Title: Rattus norvegicus Interferon-induced GTP-binding protein Mx1 (Mx1) [P18588]

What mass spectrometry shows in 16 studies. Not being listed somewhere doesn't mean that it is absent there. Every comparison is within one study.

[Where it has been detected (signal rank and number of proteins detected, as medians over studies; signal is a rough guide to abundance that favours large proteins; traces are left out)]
• biotube graft | rank 290 of 1600 (1 study)
• spleen | rank 960 of 2600 (1 study)
• cardiomyocytes | rank 1800 of 5500 (1 study)
• heart | rank 2000 of 5500 (2 studies, 1500 to 2500)
• atrial cardiomyocytes | rank 1800 of 4400 (1 study)
• thymus | rank 1900 of 3800 (1 study)
• lung | rank 3900 of 7600 (2 studies, 3500 to 4400)
• NR8383 cells | rank 3500 of 6000 (1 study)
• liver | rank 3700 of 5600 (2 studies, 2600 to 4900)
• neurointermediate lobe of pituitary | rank 4700 of 6800 (1 study)

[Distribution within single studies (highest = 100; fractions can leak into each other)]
• spleen 100, lung 15

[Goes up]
• Tbx18 transduction vs GFP transduction, in neonatal rat ventricular myocytes in culture: 5.8-fold (n=5)
• 5 µg/ml Poly(I:C) vs untreated, in rat NR8383 alveolar macrophage cells: 110-fold (n=3)
• 10 µg/ml Poly(I:C) vs untreated, in rat NR8383 alveolar macrophage cells: 85-fold (n=3)
• 15 µg/ml Poly(I:C) vs untreated, in rat NR8383 alveolar macrophage cells: 86-fold (n=3)
• Poly(I:C) vs DMSO, in rat NR8383 alveolar macrophage cells: 200-fold (n=3)

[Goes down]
• spontaneously hypertensive vs normotensive Wistar Kyoto rats at 30 weeks, in cerebral arteries of spontaneously hypertensive rats vs cerebral arteries of Wistar Kyoto rats: 2.2-fold (n=4)
• ZSF1 obese HFpEF vs WKY control, in liver of rats: 1.7-fold (n=5)
• iE-DAP with CDX vs iE-DAP alone, in rat alveolar macrophage NR8383 cells: 1.9-fold (n=4)